ZYX (Zyxin), Homo sapiens [Q15942] (entries 1 to 278 of 1393)

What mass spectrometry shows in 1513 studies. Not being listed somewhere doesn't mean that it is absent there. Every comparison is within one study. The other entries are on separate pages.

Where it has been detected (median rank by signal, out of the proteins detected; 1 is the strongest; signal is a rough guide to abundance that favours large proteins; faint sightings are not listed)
- platelets — rank 32 of 3100 (7 studies, 18 to 200)
- olfactory neuroepithelial cells — rank 33 of 2900 (1 study)
- HFFF2 cells — rank 94 of 6700 (1 study)
- THP-1 cells (Homo sapiens with Mycobacterium marinum) — rank 64 of 3100 (1 study)
- hTERT-BJ-5ta fibroblasts — rank 64 of 2300 (1 study)
- mature monocyte-derived dendritic cells — rank 83 of 3800 (1 study)
- dental pulp stem cells — rank 92 of 4400 (1 study)
- blood platelets — rank 71 of 2600 (4 studies, 23 to 110)
- monocyte-derived mature dendritic cells — rank 89 of 3900 (1 study)
- KURAMOCHI cells — rank 100 of 5100 (1 study)
- BJ-5ta cells — rank 120 of 6400 (1 study)
- monocyte-derived mature dendritic cells (Homo sapiens with Human alphaherpesvirus 2) — rank 91 of 3900 (1 study)
- blood outgrowth endothelial cells — rank 140 of 8300 (1 study)
- monocyte-derived mature dendritic cells (Homo sapiens with Human alphaherpesvirus 1) — rank 94 of 3900 (1 study)
- bronchial epithelial cells (Homo sapiens with Severe acute respiratory syndrome coronavirus 2) — rank 110 of 5400 (1 study)
- leukocytes — rank 45 of 880 (1 study)
- lung microvascular endothelial cells — rank 110 of 4600 (1 study)
- mature monocyte-derived dendritic cells (Homo sapiens with human herpesvirus 1) — rank 98 of 3800 (1 study)
- bronchial epithelial cells (Homo sapiens with Severe acute respiratory syndrome-related coronavirus) — rank 120 of 5400 (1 study)
- mature monocyte-derived dendritic cells (Homo sapiens with human herpesvirus 2) — rank 100 of 3800 (1 study)
- aortic smooth muscle cells — rank 120 of 5300 (1 study)
- mesangial cells — rank 150 of 6800 (1 study)
- fibroblasts (Homo sapiens with Murine respirovirus) — rank 160 of 7300 (1 study)
- tumor — rank 150 of 6200 (1 study)
- LX-2 cells — rank 170 of 7300 (2 studies, 120 to 210)
- PC-3 cells — rank 160 of 6400 (9 studies, middle half 96 to 480)
- menstrual blood-derived mesenchymal stem cells — rank 71 of 1300 (1 study)
- carotid artery — rank 93 of 2200 (1 study)
- fibroblasts — rank 150 of 5700 (6 studies, 76 to 510)
- spleen — rank 120 of 3200 (1 study)
- HFF-1 cells — rank 150 of 4700 (4 studies, 120 to 320)
- gingival fibroblasts (Homo sapiens with Human alphaherpesvirus 1) — rank 160 of 5200 (1 study)
- bone marrow mesenchymal stromal cells — rank 160 of 4800 (2 studies, 140 to 180)
- HUVEC — rank 180 of 6000 (7 studies, 110 to 330)
- brain microvascular endothelial cells — rank 160 of 4900 (5 studies, 130 to 260)
- HFF-1 cells (Homo sapiens with Monkeypox virus) — rank 130 of 3000 (1 study)
- lung endothelial cells — rank 230 of 8500 (1 study)
- cardiac endothelial cells — rank 230 of 8400 (1 study)
- myoblasts (Homo sapiens with Zika virus) — rank 140 of 3300 (1 study)
- brain endothelial cells — rank 230 of 8500 (1 study)
- kidney endothelial cells — rank 230 of 8500 (1 study)
- Hs68 cells — rank 86 of 1200 (1 study)
- colon submucosa/wall — rank 140 of 3000 (1 study)
- monocyte-derived dendritic cells — rank 120 of 2100 (1 study)
- lentoid bodies — rank 250 of 8700 (1 study)
- dermal fibroblasts — rank 200 of 5300 (10 studies, middle half 120 to 380)
- liver endothelial cells — rank 250 of 8400 (1 study)
- SK-N-SH cells (Homo sapiens with Japanese encephalitis virus) — rank 150 of 3200 (1 study)
- cancer-associated fibroblasts — rank 220 of 6700 (2 studies, 130 to 320)
- DAOY cells — rank 220 of 5900 (2 studies, 130 to 300)
- iPSC-derived macrophages — rank 190 of 4500 (4 studies, 160 to 880)
- HUVEC-CS cells — rank 220 of 5900 (1 study)
- hTERT RPE-1 cells — rank 250 of 7100 (3 studies, 210 to 600)
- monocytes — rank 160 of 2900 (4 studies, 110 to 520)
- myoblasts — rank 160 of 2700 (2 studies, 140 to 170)
- hepatic stellate cells — rank 240 of 6400 (1 study)
- SCC13 cells — rank 200 of 4400 (1 study)
- bone marrow stromal cells — rank 160 of 2800 (2 studies, 130 to 190)
- SK-N-SH cells (Homo sapiens with West Nile virus) — rank 180 of 3200 (1 study)
- PL-21 cells — rank 240 of 5700 (1 study)
- THP-1 macrophages (Homo sapiens with Vaccinia virus) — rank 260 of 7200 (1 study)
- OCI-AML5 cells — rank 240 of 5900 (1 study)
- peripheral blood mononuclear cells — rank 240 of 5900 (5 studies, 100 to 2200)
- iPSC-derived endothelial cells — rank 260 of 6700 (1 study)
- SKM-1 cells — rank 250 of 6000 (1 study)
- urinary bladder — rank 220 of 4600 (1 study)
- HFFF-TERT fibroblasts — rank 280 of 6900 (2 studies, 150 to 400)
- NCI-H23 cells — rank 250 of 5400 (2 studies, 240 to 250)
- SIG-M5 cells — rank 260 of 5800 (1 study)
- MRC-5 cells (Homo sapiens with Simian adenovirus Y25 with Severe acute respiratory syndrome coronavirus 2) — rank 260 of 5900 (1 study)
- THP-1 macrophages — rank 200 of 3200 (11 studies, middle half 160 to 240)
- KGN cells — rank 220 of 4100 (3 studies, 130 to 340)
- endothelial colony forming cells — rank 320 of 8300 (1 study)
- RCC4 cells — rank 280 of 6300 (1 study)
- SK-N-SH cells (Homo sapiens with Severe acute respiratory syndrome coronavirus 2) — rank 240 of 4600 (1 study)
- skeletal muscle interstitial fluid — rank 69 of 380 (1 study)
- HFFF-TERT fibroblasts (Homo sapiens with Vaccinia virus) — rank 300 of 6900 (2 studies, 160 to 440)
- cholangiocytes — rank 310 of 7500 (1 study)
- white blood cells — rank 170 of 2100 (2 studies, 160 to 180)
- MRC-5 cells — rank 220 of 3500 (3 studies, 180 to 360)
- meibomian gland carcinoma cells — rank 230 of 3800 (1 study)
- ECRF24 cells — rank 220 of 3300 (1 study)
- SK-N-SH cells — rank 220 of 3300 (1 study)
- astrocytes — rank 240 of 4000 (3 studies, 210 to 280)
- HCA2 fibroblasts — rank 170 of 2000 (1 study)
- infrarenal aorta — rank 190 of 2300 (1 study)
- microglia — rank 330 of 7200 (1 study)
- HMC3 cells — rank 350 of 8100 (2 studies, 280 to 420)
- PC-3 and PC-3M cells — rank 200 of 2600 (1 study)
- HFF-1 cells (Homo sapiens with Human betaherpesvirus 5) — rank 280 of 5100 (1 study)
- coronary artery smooth muscle cells — rank 240 of 3600 (2 studies, 230 to 250)
- dermal lymphatic endothelial cells — rank 280 of 4600 (1 study)
- PANC-1 and stellate cell co-culture — rank 190 of 2200 (1 study)
- OCI-AML2 cells — rank 300 of 5200 (2 studies, 290 to 300)
- Tig120 fibroblasts — rank 240 of 3500 (1 study)
- cardiac fibroblasts — rank 230 of 3200 (2 studies, 210 to 260)
- bronchial epithelial cells — rank 260 of 3700 (3 studies, 100 to 740)
- skin fibroblasts — rank 260 of 3900 (10 studies, middle half 200 to 320)
- internal thoracic artery endothelial cells — rank 230 of 3000 (1 study)
- astrocytes (Homo sapiens with Severe acute respiratory syndrome coronavirus 2) — rank 320 of 5600 (1 study)
- osteoblasts — rank 360 of 7100 (1 study)
- low-grade serous ovarian carcinoma cell lines — rank 320 of 5500 (1 study)
- NT2 cells — rank 340 of 6100 (2 studies, 150 to 530)
- synovial fibroblasts — rank 280 of 4100 (2 studies, 100 to 460)
- trophectoderm stem cells — rank 240 of 3000 (1 study)
- coronary artery endothelial cells — rank 280 of 3900 (4 studies, 150 to 340)
- hCMEC/D3 cells — rank 330 of 5500 (2 studies, 160 to 500)
- TIG-3 cells — rank 360 of 6700 (1 study)
- glomeruli — rank 180 of 1600 (3 studies, 150 to 230)
- foreskin fibroblasts — rank 240 of 3000 (3 studies, 69 to 420)
- testicular peritubular cells — rank 230 of 2600 (2 studies, 210 to 240)
- SiHa cells (Homo sapiens with Human papillomavirus type 16) — rank 280 of 3900 (1 study)
- CD34+ hematopoietic stem/progenitor cells — rank 380 of 7000 (1 study)
- HMEC-1 cells — rank 260 of 3300 (1 study)
- mesenchymal stem cells — rank 320 of 4800 (4 studies, 87 to 640)
- ACHN cells — rank 270 of 3400 (1 study)
- DKFZ-BT40 cells — rank 340 of 5600 (1 study)
- femoral artery — rank 280 of 3600 (1 study)
- podocytes — rank 240 of 2700 (2 studies, 230 to 250)
- MCF7-TR cells — rank 170 of 1300 (1 study)
- liver sinusoidal endothelial cells — rank 400 of 6800 (1 study)
- low-density neutrophils — rank 280 of 3200 (1 study)
- bone marrow mesenchymal progenitor cells — rank 290 of 3500 (1 study)
- A-498 cells — rank 360 of 5300 (2 studies, 270 to 450)
- LOUCY cells — rank 300 of 3600 (1 study)
- bone marrow mesenchymal stem cells — rank 310 of 4000 (3 studies, 160 to 850)
- NLF cells — rank 300 of 3600 (1 study)
- RPTEC/TERT1 cells — rank 290 of 3300 (2 studies, 260 to 320)
- SaOS-2 cells — rank 420 of 7000 (1 study)
- fibroblastic foci — rank 230 of 2000 (2 studies, 180 to 280)
- AC16 cells — rank 410 of 6500 (2 studies, 340 to 480)
- urothelial cells — rank 440 of 7500 (1 study)
- endometrial stromal cells — rank 180 of 1300 (1 study)
- pancreatic cancer cell lines — rank 310 of 3500 (1 study)
- UT-7 cells — rank 400 of 5900 (1 study)
- MV4-11 cells — rank 410 of 6300 (6 studies, 350 to 730)
- urothelial cells (Homo sapiens with BK polyomavirus) — rank 460 of 7500 (1 study)
- monocyte-derived macrophages — rank 310 of 3400 (11 studies, middle half 190 to 470)
- glomerulus — rank 220 of 1600 (6 studies, 160 to 400)
- H226 cells — rank 300 of 3100 (1 study)
- adipose-derived stem cells — rank 300 of 3100 (1 study)
- umbilical vein endothelial cells — rank 340 of 4100 (6 studies, 120 to 1200)
- aortic endothelial cells — rank 420 of 6100 (2 studies, 280 to 560)
- HK-2 cells (Homo sapiens with Severe acute respiratory syndrome coronavirus 2) — rank 360 of 4300 (1 study)
- HBEC3-KT cells — rank 370 of 4600 (1 study)
- TEX cells — rank 450 of 6800 (1 study)
- MOLM-13 cells — rank 380 of 4800 (4 studies, 92 to 780)
- motor cortex — rank 300 of 3000 (1 study)
- A1847 cells — rank 370 of 4400 (1 study)
- HEL cells — rank 420 of 5500 (1 study)
- OVSAHO cells — rank 400 of 5000 (1 study)
- HPDE cells — rank 280 of 2500 (1 study)
- BT40 cells — rank 390 of 4600 (1 study)
- OVCAR-3 cells — rank 490 of 7300 (3 studies, 470 to 1700)
- NCH82 cells — rank 290 of 2600 (1 study)
- ES-2 cells — rank 400 of 4800 (1 study)
- pancreatic tumor — rank 410 of 5100 (4 studies, 230 to 800)
- NCI-H1650 cells — rank 330 of 3300 (1 study)
- iPSC-derived astrocytes (Homo sapiens with JC polyomavirus) — rank 500 of 7600 (1 study)
- dermal microvascular endothelial cells — rank 470 of 6700 (2 studies, 230 to 720)
- ME-1 cells — rank 440 of 5800 (1 study)
- THP-1 cells (Homo sapiens with Semliki Forest virus) — rank 410 of 4900 (1 study)
- WPMY-1 cells — rank 330 of 3100 (1 study)
- bone marrow stromal stem cells — rank 360 of 3700 (1 study)
- LGG275 astrocytoma cells — rank 430 of 5300 (1 study)
- outer foreskin — rank 140 of 600 (1 study)
- astrocytes (Homo sapiens with Human immunodeficiency virus 1 with Severe acute respiratory syndrome coronavirus 2) — rank 440 of 5600 (1 study)
- pericytes (Homo sapiens with Human immunodeficiency virus 1 with Severe acute respiratory syndrome coronavirus 2) — rank 480 of 6500 (1 study)
- DU145 cells — rank 470 of 6200 (2 studies, 390 to 550)
- CaOV3 cells — rank 430 of 5000 (1 study)
- blood neutrophils — rank 350 of 3500 (10 studies, middle half 160 to 530)
- SW48 cells — rank 350 of 3400 (1 study)
- hESC-derived organoids — rank 510 of 7200 (1 study)
- leukemic stem/progenitor cells — rank 530 of 7800 (1 study)
- melanoma tumor — rank 320 of 2700 (1 study)
- HEL92.1.7 cells — rank 470 of 5800 (1 study)
- inner foreskin — rank 150 of 580 (1 study)
- iPSC-derived myoblasts — rank 470 of 5700 (1 study)
- pericytes (Homo sapiens with Severe acute respiratory syndrome coronavirus 2) — rank 500 of 6500 (1 study)
- SNU-423 cells — rank 500 of 6600 (1 study)
- H1975 cells — rank 340 of 3000 (1 study)
- CD4+CCR6+ T cells — rank 440 of 5000 (1 study)
- acute myeloid leukemia cells — rank 410 of 4300 (1 study)
- U-87 MG cells — rank 540 of 7400 (3 studies, 430 to 650)
- AML blasts — rank 480 of 5800 (2 studies)
- neutrophils — rank 340 of 2900 (5 studies, 110 to 1600)
- SW1990 cells — rank 530 of 7000 (1 study)
- U251 cells — rank 470 of 5400 (3 studies, 350 to 490)
- kidney tubular epithelial cells — rank 620 of 9200 (1 study)
- Huh7 cells — rank 540 of 7000 (12 studies, middle half 310 to 950)
- MUTZ-3 cells — rank 430 of 4200 (1 study)
- WM-266-4 cells — rank 330 of 2500 (1 study)
- lung — rank 370 of 3100 (11 studies, middle half 320 to 470)
- HFFF-TERT fibroblasts (Homo sapiens with Human betaherpesvirus 5) — rank 560 of 7000 (2 studies, 350 to 760)
- bone marrow — rank 410 of 3800 (2 studies, 300 to 520)
- HCCLM3 cells — rank 510 of 5800 (1 study)
- liver metastasis — rank 570 of 7000 (1 study)
- aortic valve — rank 420 of 3800 (1 study)
- THP-1 cells — rank 450 of 4400 (20 studies, middle half 260 to 960)
- renal proximal tubular epithelial cells (Homo sapiens with BK polyomavirus) — rank 590 of 7500 (1 study)
- HPNE cells — rank 480 of 4900 (1 study)
- ARPE-19 cells — rank 560 of 6600 (2 studies, 200 to 920)
- iPSC-derived cardiomyocyte differentiation culture — rank 450 of 4400 (1 study)
- KG-1a cells — rank 540 of 6000 (1 study)
- renal proximal tubular epithelial cells — rank 600 of 7500 (1 study)
- H1299 cells — rank 590 of 7300 (3 studies, 360 to 860)
- H292 cells — rank 280 of 1700 (1 study)
- 1BR3-hTERT cells — rank 600 of 7400 (1 study)
- neuroepithelial stem cells — rank 400 of 3200 (1 study)
- EGI-1 cells — rank 540 of 5800 (1 study)
- umbilical artery — rank 160 of 500 (1 study)
- AC16 cells (Homo sapiens with Severe acute respiratory syndrome coronavirus 2) — rank 470 of 4400 (1 study)
- oral squamous cell carcinoma tissue — rank 300 of 1700 (1 study)
- tumor-associated macrophages — rank 490 of 4700 (2 studies, 270 to 720)
- memory T cells — rank 540 of 5500 (1 study)
- PLB-985 cells — rank 560 of 5900 (1 study)
- RS4;11 cells — rank 560 of 5800 (1 study)
- saliva (microbial community with Homo sapiens) — rank 270 of 1400 (1 study)
- induced pluripotent stem cells — rank 610 of 7000 (20 studies, middle half 530 to 860)
- N/TERT keratinocytes — rank 510 of 4700 (1 study)
- KG-1 cells — rank 580 of 6000 (1 study)
- SCaBER cells — rank 550 of 5400 (1 study)
- epithelium overlying fibroblastic foci — rank 380 of 2500 (1 study)
- triple-negative breast cancer cells — rank 360 of 2300 (1 study)
- peripheral blood leukocytes — rank 480 of 4100 (1 study)
- glioblastoma tumor — rank 420 of 3100 (1 study)
- RKO cells — rank 550 of 5200 (9 studies, middle half 450 to 790)
- intrahepatic cholangiocarcinoma cell lines — rank 390 of 2700 (1 study)
- glioblastoma cells — rank 460 of 3600 (7 studies, 42 to 1900)
- lymphoma cell lines — rank 730 of 9100 (1 study)
- GSC456 glioblastoma stem cells — rank 640 of 7000 (1 study)
- alveoli — rank 280 of 1400 (1 study)
- CD8+ T cell clones — rank 410 of 2800 (1 study)
- Panc-1 cells — rank 570 of 5600 (8 studies, middle half 460 to 660)
- pancreatic tumor stroma — rank 340 of 1900 (1 study)
- 786-O cells — rank 340 of 1900 (2 studies, 190 to 480)
- EBC-1 cells — rank 550 of 5000 (2 studies, 450 to 640)
- RPE1 cells — rank 420 of 3000 (6 studies, 140 to 620)
- RC-K8 cells — rank 690 of 7800 (1 study)
- DKFZ-BT66 cells — rank 590 of 5700 (1 study)
- HFFF-TERT fibroblasts (Homo sapiens with human cytomegalovirus) — rank 600 of 5800 (1 study)
- SKOV3-IP1 cells — rank 620 of 6300 (1 study)
- NB4 cells — rank 550 of 4900 (2 studies, 240 to 860)
- HT-1080 cells — rank 560 of 5000 (5 studies, 430 to 920)
- macrophages — rank 480 of 3600 (2 studies, 460 to 490)
- ovarian tumor — rank 680 of 7300 (3 studies, 320 to 800)
- head and neck squamous cell carcinoma tumor — rank 760 of 9200 (1 study)
- C-28/I2 cells — rank 490 of 3800 (1 study)
- mobilized peripheral blood CD34+ cells — rank 720 of 8300 (1 study)
- H9 embryonic stem cells — rank 540 of 4600 (1 study)
- paraganglioma — rank 470 of 3500 (1 study)
- EOL-1 cells — rank 610 of 5900 (1 study)
- umbilical cord blood — rank 370 of 2200 (1 study)
- regulatory T cells — rank 440 of 3100 (1 study)
- luminal progenitor cells — rank 610 of 5800 (1 study)
- epithelial cells — rank 430 of 2900 (1 study)
- CD3+ T cells — rank 450 of 3100 (1 study)
- lung tumor — rank 560 of 4700 (5 studies, 310 to 700)
- QH cells — rank 480 of 3500 (1 study)
- giant cell tumor of bone cells — rank 680 of 7000 (1 study)
- mature scar — rank 310 of 1400 (1 study)
- SQ20B cells — rank 460 of 3200 (1 study)
- trophectoderm-like cells — rank 760 of 8600 (1 study)
- patient-derived glioblastoma cells — rank 520 of 4100 (1 study)
- medulloblastoma tumor — rank 750 of 8300 (1 study)
- Panc 10.05 cells — rank 610 of 5500 (1 study)
- 2102Ep cells — rank 470 of 3200 (1 study)
- Caki-1 cells — rank 390 of 2200 (3 studies, 290 to 460)
- EA.hy926 cells — rank 740 of 7900 (2 studies, 460 to 1000)
- endothelial cells — rank 430 of 2700 (2 studies, 390 to 480)
- JSQ-3 cells — rank 480 of 3300 (1 study)
- conventional CD4+ T cells — rank 460 of 3000 (1 study)
- bronchoalveolar lavage fluid (Homo sapiens with Severe acute respiratory syndrome coronavirus 2) — rank 230 of 720 (1 study)
- Kasumi-1 cells — rank 560 of 4500 (3 studies, 360 to 1900)
- bone marrow plasma cells — rank 560 of 4400 (2 studies, 440 to 680)
- T cells — rank 520 of 3700 (5 studies, 340 to 1000)
- telencephalic organoids — rank 660 of 5900 (1 study)
- cord blood plasma — rank 100 of 150 (1 study)